**At3g63540 Thylakoid lumenal 19 kDa protein, chloroplastic in Arabidopsis thaliana**

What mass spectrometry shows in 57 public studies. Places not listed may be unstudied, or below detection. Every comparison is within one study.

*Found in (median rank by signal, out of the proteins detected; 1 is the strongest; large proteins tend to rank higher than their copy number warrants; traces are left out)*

rosette [no. 430 of 2500 (3 studies, 400 to 1200)]
leaf [no. 440 of 2500 (15 studies, middle half 320 to 590)]
seedling [no. 950 of 4100 (18 studies, middle half 720 to 1500)]
seedling (Arabidopsis thaliana with Actinacidiphila cocklensis) [no. 870 of 2400 (1 study)]
whole plant [no. 1300 of 4600 (5 studies, 320 to 3200)]
shoot [no. 1300 of 4400 (5 studies, 820 to 3000)]
seedling (Arabidopsis thaliana with Actinacidiphila bryophytorum) [no. 1000 of 2400 (1 study)]
leaf epidermis (Arabidopsis thaliana with Fusarium graminearum) [no. 1300 of 3600 (1 study)]
leaf epidermis [no. 1600 of 3700 (1 study)]
seed [no. 3000 of 7800 (1 study)]

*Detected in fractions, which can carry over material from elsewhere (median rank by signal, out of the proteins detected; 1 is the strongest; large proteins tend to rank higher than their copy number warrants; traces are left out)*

shoot, thylakoids [no. 180 of 2600 (1 study)]
leaf apoplast, apoplastic fluid (Arabidopsis thaliana with Albugo laibachii) [no. 240 of 2000 (1 study)]
leaf apoplast, apoplastic fluid [no. 210 of 1400 (2 studies, 160 to 260)]
leaf apoplast, apoplastic fluid (Arabidopsis thaliana with Albugo candida) [no. 360 of 2000 (1 study)]
leaf, thylakoid membranes [no. 330 of 1100 (3 studies, 130 to 470)]
chloroplasts [no. 1100 of 3700 (1 study)]
seed, monosomes [no. 1500 of 5900 (1 study)]

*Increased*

seeds of Arabidopsis thaliana Col-0 | 72 h vs 48 h after imbibition | 13-fold (n=3)
whole seedlings of Arabidopsis thaliana Col-0 grown 3 days in the dark | 24 h white light vs 0 h (etiolated) | 1.7-fold (n=3)
whole seedlings of Arabidopsis thaliana Col-0 grown 3 days in the dark | 48 h white light vs 0 h (etiolated) | 2.5-fold (n=3)
whole seedlings of Arabidopsis thaliana Col-0 grown 3 days in the dark | 72 h white light vs 0 h (etiolated) | 2.3-fold (n=3)
whole seedlings of Arabidopsis thaliana Col-0 grown 3 days in the dark | 96 h white light vs 0 h (etiolated) | 2-fold (n=3)
15-day-old Arabidopsis thaliana Col-0 seedlings grown on MS agar with 1% sucrose | deg1 mutant vs wild type at 0 h | 1.6-fold (n=5)

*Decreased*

leaves of hydroponically grown Arabidopsis thaliana Col-0 wild-type plants | cold (5 °C, 7 days) at low light vs 20 °C at standard light, both with dexamethasone | 5.6-fold
leaves of 5-week-old Arabidopsis thaliana Col-0 plants | 8 h high light vs normal light | 2.2-fold (n=4)
seeds of Arabidopsis thaliana accession Cvi-0 | imbibed (48 h) vs after-ripened seeds, monosomal fraction | 18-fold (n=3)
seeds of Arabidopsis thaliana accession Cvi-0 vs seeds of Arabidopsis thaliana accession Col-0 | Cvi-0 vs Col-0, imbibed seeds, monosomal fraction | 6.5-fold (n=3)
seedlings of Arabidopsis thaliana Col-0 | gun1-101 clpc1 double mutant (20 days) vs wild type (11 days) | 4-fold (n=3)
3-day-old Arabidopsis thaliana seedlings | bpg2 mutant with heterozygous uS10c deletion vs wild type | 3.7-fold (n=3)
6-day-old Arabidopsis thaliana gun1-102 mutant seedlings | lincomycin vs untreated, in gun1-102 mutant | quantified only in gun1 control (n=3)
whole Arabidopsis thaliana plants | var1-1 mutant vs wild type, under cold stress at 12 °C | 27-fold (n=3)
shoots of 14-day-old Arabidopsis thaliana seedlings grown on MS Gelzan plates | proUBQ10::sfGFP-MfnG (OMY-producing) vs wild type | 2.9-fold (n=3)
Arabidopsis thaliana Col-0 plants | carbon starvation vs control with carbon | 3-fold (n=4)
Arabidopsis thaliana Col-0 plants | nitrogen starvation vs control with nitrogen | 1.5-fold (n=4)
Arabidopsis thaliana plants | carbon starvation vs control with carbon, in atg5 knockout | 9.9-fold (n=4)
Arabidopsis thaliana plants | nitrogen starvation vs control with nitrogen, in atg5 knockout | 2.4-fold (n=4); this study has 4 more such comparisons

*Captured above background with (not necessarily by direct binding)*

streptavidin pull-downs from 7-day-old Arabidopsis thaliana seedlings expressing TurboID-Venus-ROP6 vs streptavidin pull-downs from 7-day-old Arabidopsis thaliana seedlings expressing TurboID-YFP | TurboID-ROP6 pull-down vs TurboID-YFP alone, both mock-treated | quantified only in ROP6 mock (n=3)